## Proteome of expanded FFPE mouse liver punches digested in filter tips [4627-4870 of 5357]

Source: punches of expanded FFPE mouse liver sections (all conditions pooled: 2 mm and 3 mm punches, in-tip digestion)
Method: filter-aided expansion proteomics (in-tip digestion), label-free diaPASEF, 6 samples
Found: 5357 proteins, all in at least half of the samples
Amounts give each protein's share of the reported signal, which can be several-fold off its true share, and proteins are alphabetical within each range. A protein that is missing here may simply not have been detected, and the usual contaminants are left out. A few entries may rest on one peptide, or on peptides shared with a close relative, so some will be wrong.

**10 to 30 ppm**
Ca5b (Carbonic anhydrase 5B, mitochondrial); Daglb (Diacylglycerol lipase-beta); Dhx57 (Putative ATP-dependent RNA helicase DHX57); Dmxl2 (DmX-like protein 2); Git2 (ARF GTPase-activating protein GIT2); Klb (Beta-klotho); Lamb1 (Laminin subunit beta-1); Lyar (Cell growth-regulating nucleolar protein); Mfhas1 (Malignant fibrous histiocytoma-amplified sequence 1 homolog); Mvb12a (Multivesicular body subunit 12A); Ppp1r9b (Neurabin-2); Prox1 (Prospero homeobox protein 1); Slc16a10 (Monocarboxylate transporter 10); Sqstm1 (Sequestosome-1); Tmem41a (Transmembrane protein 41A); Trpc4ap (Short transient receptor potential channel 4-associated protein).

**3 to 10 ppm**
Adnp (Activity-dependent neuroprotector homeobox protein); Aga (N(4)-(beta-N-acetylglucosaminyl)-L-asparaginase); Alkbh3 (Alpha-ketoglutarate-dependent dioxygenase alkB homolog 3); Anapc5 (Anaphase-promoting complex subunit 5); Ankib1 (Ankyrin repeat and IBR domain-containing protein 1); Ankmy2 (Ankyrin repeat and MYND domain-containing protein 2); Ano10 (Anoctamin-10); Ap5z1 (AP-5 complex subunit zeta-1).
Arhgap21 (Rho GTPase-activating protein 21); Arhgap42 (Rho GTPase-activating protein 42); Arhgef16 (Rho guanine nucleotide exchange factor 16); Arid1a (AT-rich interactive domain-containing protein 1A); Arl8a (ADP-ribosylation factor-like protein 8A); Arpp19 (cAMP-regulated phosphoprotein 19); Atrn (Attractin); Bcam (Basal cell adhesion molecule).
Bin2 (Bridging integrator 2); Bin3 (Bridging integrator 3); Brd4 (Bromodomain-containing protein 4); C1qb (Complement C1q subcomponent subunit B); Casp1 (Caspase-1); Ccm2 (Cerebral cavernous malformations protein 2 homolog); Ccnl2 (Cyclin-L2); Cd302 (CD302 antigen).
Cd44 (CD44 antigen); Cdhr5 (Cadherin-related family member 5); Cdk17 (Cyclin-dependent kinase 17); Cdk7 (Cyclin-dependent kinase 7); Chchd7 (Coiled-coil-helix-coiled-coil-helix domain-containing protein 7); Chmp6 (Charged multivesicular body protein 6); Ckap4 (Cytoskeleton-associated protein 4); Cnot10 (CCR4-NOT transcription complex subunit 10).
Coil (Coilin); Colec11 (Collectin-11); Commd4 (COMM domain-containing protein 4); Cox7b (Cytochrome c oxidase subunit 7B, mitochondrial); Csrp1 (Cysteine and glycine-rich protein 1); Ctr9 (RNA polymerase-associated protein CTR9 homolog); Dcaf7 (DDB1- and CUL4-associated factor 7); Ddo (D-aspartate oxidase).
Dgkq (Diacylglycerol kinase theta); Dio1 (Type I iodothyronine deiodinase); Dnajb6 (DnaJ homolog subfamily B member 6); Dock8 (Dedicator of cytokinesis protein 8); Dpm3 (Dolichol-phosphate mannosyltransferase subunit 3); Dpy30 (Protein dpy-30 homolog); Eed (Polycomb protein EED); Egln1 (Egl nine homolog 1).
Emd (Emerin); Eno3 (Beta-enolase); Enpp6 (Glycerophosphocholine cholinephosphodiesterase ENPP6); Esam (Endothelial cell-selective adhesion molecule); Esr1 (Estrogen receptor); Exd2 (Exonuclease 3'-5' domain-containing protein 2); Fbln1 (Fibulin-1); Fbxo38 (F-box only protein 38).
Fer (Tyrosine-protein kinase Fer); Fmc1 (Protein FMC1 homolog); Fxr2 (RNA-binding protein FXR2); Gabarap (Gamma-aminobutyric acid receptor-associated protein); Gpc4 (Glypican-4); Gpx3 (Glutathione peroxidase 3); Gramd2b (GRAM domain-containing protein 2B); Gtf2e1 (General transcription factor IIE subunit 1).
Gtf3c5 (General transcription factor 3C polypeptide 5); H2-T23 (H-2 class I histocompatibility antigen, D-37 alpha chain); Heatr6 (HEAT repeat-containing protein 6); Hk3 (Hexokinase-3); Hspa2 (Heat shock-related 70 kDa protein 2); Ifi27l2b (Interferon alpha-inducible protein 27-like protein 2B); Igfbp2 (Insulin-like growth factor-binding protein 2); Il16 (Pro-interleukin-16).
Imp3 (U3 small nucleolar ribonucleoprotein protein IMP3); Ino80 (Chromatin-remodeling ATPase INO80); Ints2 (Integrator complex subunit 2); Ip6k1 (Inositol hexakisphosphate kinase 1); Irf6 (Interferon regulatory factor 6); Itga9 (Integrin alpha-9); Ivns1abp (Influenza virus NS1A-binding protein homolog); Jpt2 (Jupiter microtubule associated homolog 2).
Kif16b (Kinesin-like protein KIF16B); Kti12 (Protein KTI12 homolog); Leng8 (Leukocyte receptor cluster member 8 homolog); Lgalsl (Galectin-related protein); Lpl (Lipoprotein lipase); Lrrc8d (Volume-regulated anion channel subunit LRRC8D); Mad1l1 (Mitotic spindle assembly checkpoint protein MAD1); Magi3 (Membrane-associated guanylate kinase, WW and PDZ domain-containing protein 3).
Med16 (Mediator of RNA polymerase II transcription subunit 16); Med27 (Mediator of RNA polymerase II transcription subunit 27); Mfsd6 (Major facilitator superfamily domain-containing protein 6); Micos13 (MICOS complex subunit MIC13); Mlst8 (Target of rapamycin complex subunit LST8); Mphosph8 (M-phase phosphoprotein 8); Mrps18a (Large ribosomal subunit protein mL66); Mtmr3 (Phosphatidylinositol-3,5-bisphosphate 3-phosphatase MTMR3).
Myadm (Myeloid-associated differentiation marker); Myo5b (Unconventional myosin-Vb); Myof (Myoferlin); Nab2 (NGFI-A-binding protein 2); Nagpa (N-acetylglucosamine-1-phosphodiester alpha-N-acetylglucosaminidase); Ncdn (Neurochondrin); Ngp (Neutrophilic granule protein); Nmd3 (60S ribosomal export protein NMD3).
Nme7 (Nucleoside diphosphate kinase homolog 7); Nol11 (Nucleolar protein 11); Nol9 (Polynucleotide 5'-hydroxyl-kinase NOL9); Nop10 (H/ACA ribonucleoprotein complex subunit 3); Nop14 (Nucleolar protein 14); Nrp1 (Neuropilin-1); Nsa2 (Ribosome biogenesis protein NSA2 homolog); Nsd1 (Histone-lysine N-methyltransferase, H3 lysine-36 specific).
Nt5c3b (7-methylguanosine phosphate-specific 5'-nucleotidase); Ntpcr (Cancer-related nucleoside-triphosphatase homolog); Nudcd3 (NudC domain-containing protein 3); Nudt3 (Diphosphoinositol polyphosphate phosphohydrolase 1); Nudt6 (Nucleoside diphosphate-linked moiety X motif 6); P4ha1 (Prolyl 4-hydroxylase subunit alpha-1); Paox (Peroxisomal N(1)-acetyl-spermine/spermidine oxidase); Patj (InaD-like protein).
Pex12 (Peroxisome assembly protein 12); Pf4 (Platelet factor 4); Pgs1 (CDP-diacylglycerol--glycerol-3-phosphate 3-phosphatidyltransferase, mitochondrial); Pik3cb (Phosphatidylinositol 4,5-bisphosphate 3-kinase catalytic subunit beta isoform); Plpp1 (Phospholipid phosphatase 1); Plxnb1 (Plexin-B1); Pno1 (RNA-binding protein PNO1); Pold1 (DNA polymerase delta catalytic subunit).
Poldip3 (Polymerase delta-interacting protein 3); Ppfia3 (Liprin-alpha-3); Ppil1 (Peptidyl-prolyl cis-trans isomerase-like 1); Ppp1r3b (Protein phosphatase 1 regulatory subunit 3B); Ppt2 (Lysosomal thioesterase PPT2); Prkcd (Protein kinase C delta type); Prkd3 (Serine/threonine-protein kinase D3); Prkg1 (cGMP-dependent protein kinase 1).
Psen1 (Presenilin-1); Psmg4 (Proteasome assembly chaperone 4); Pxdc1 (PX domain-containing protein 1); Rab3ip (Rab-3A-interacting protein); Rab5if (GEL complex subunit OPTI); Rab8b (Ras-related protein Rab-8B); Raf1 (RAF proto-oncogene serine/threonine-protein kinase); Ralgapb (Ral GTPase-activating protein subunit beta).
Rap2b (Ras-related protein Rap-2b); Rassf6 (Ras association domain-containing protein 6); Rbck1 (RanBP-type and C3HC4-type zinc finger-containing protein 1); Rgl2 (Ral guanine nucleotide dissociation stimulator-like 2); Ric1 (Guanine nucleotide exchange factor subunit RIC1); Riox1 (Ribosomal oxygenase 1); Rnase4 (Ribonuclease 4); Rnf25 (E3 ubiquitin-protein ligase RNF25).
Rps6ka3 (Ribosomal protein S6 kinase alpha-3); Rrp7a (Ribosomal RNA-processing protein 7 homolog A); S100a1 (Protein S100-A1); Sap18 (Histone deacetylase complex subunit SAP18); Sbno1 (Protein strawberry notch homolog 1); Sema4a (Semaphorin-4A); Sfr1 (Swi5-dependent recombination DNA repair protein 1 homolog); Sfxn3 (Sideroflexin-3).
Sipa1l1 (Signal-induced proliferation-associated 1-like protein 1); Skap2 (Src kinase-associated phosphoprotein 2); Skt (Sickle tail protein); Smchd1 (Structural maintenance of chromosomes flexible hinge domain-containing protein 1); Smg8 (Nonsense-mediated mRNA decay factor SMG8); Smoc1 (SPARC-related modular calcium-binding protein 1); Snx33 (Sorting nexin-33); Snx7 (Sorting nexin-7).
Sox13 (Transcription factor SOX-13); Sparc (SPARC); Spg11 (Spatacsin); Spg21 (Maspardin); St6gal1 (Beta-galactoside alpha-2,6-sialyltransferase 1); Steap2 (Metalloreductase STEAP2); Stx16 (Syntaxin-16); Sumf2 (Inactive C-alpha-formylglycine-generating enzyme 2).
Tango6 (Transport and Golgi organization protein 6 homolog); Tbl3 (Transducin beta-like protein 3); Tcn2 (Transcobalamin-2); Tent4b (Terminal nucleotidyltransferase 4B); Tgtp2 (T-cell-specific guanine nucleotide triphosphate-binding protein 2); Tmem104 (Transmembrane protein 104); Tmem38b (Trimeric intracellular cation channel type B); Tmem62 (Transmembrane protein 62).
Tmem63b (Mechanosensitive cation channel TMEM63B); Tmem87a (Transmembrane protein 87A); Tmsb4x (Thymosin beta-4); Tnfaip2 (Tumor necrosis factor alpha-induced protein 2); Tomm20 (Mitochondrial import receptor subunit TOM20 homolog); Topaz1 (Protein TOPAZ1); Tor2a (Torsin-2A); Trmt1l (tRNA (guanine(27)-N(2))-dimethyltransferase).
Tsc1 (Hamartin); Ttc32 (Tetratricopeptide repeat protein 32); Ttc9c (Tetratricopeptide repeat protein 9C); Uaca (Uveal autoantigen with coiled-coil domains and ankyrin repeats); Ube2j1 (Ubiquitin-conjugating enzyme E2 J1); Ube3b (Ubiquitin-protein ligase E3B); Ubxn6 (UBX domain-containing protein 6); Unc119b (Protein unc-119 homolog B).
Unc93b1 (Protein unc-93 homolog B1); Use1 (Vesicle transport protein USE1); Usp30 (Ubiquitin carboxyl-terminal hydrolase 30); Utp14a (U3 small nucleolar RNA-associated protein 14 homolog A); Vps13b (Intermembrane lipid transfer protein VPS13B); Vps37a (Vacuolar protein sorting-associated protein 37A); Vps50 (Syndetin); Wdfy2 (WD repeat and FYVE domain-containing protein 2).
Wdr12 (Ribosome biogenesis protein WDR12); Wdr4 (tRNA (guanine-N(7)-)-methyltransferase non-catalytic subunit WDR4); Wdr41 (WD repeat-containing protein 41); Wdr46 (WD repeat-containing protein 46); Wdr5 (WD repeat-containing protein 5); Wdr73 (Integrator complex assembly factor WDR73); Xpo6 (Exportin-6); Ylpm1 (YLP motif-containing protein 1).
Ythdc2 (3'-5' RNA helicase YTHDC2); Zc3h18 (Zinc finger CCCH domain-containing protein 18); Zdhhc5 (Palmitoyltransferase ZDHHC5); Zer1 (Protein zer-1 homolog); Zfand1 (AN1-type zinc finger protein 1); Zfyve21 (Zinc finger FYVE domain-containing protein 21); Znf219 (Zinc finger protein 219); Znf22 (Zinc finger protein 22).
Znf316 (Zinc finger protein 316); Znf385a (Zinc finger protein 385A); Znf622 (Cytoplasmic 60S subunit biogenesis factor ZNF622); Znrf2 (E3 ubiquitin-protein ligase ZNRF2).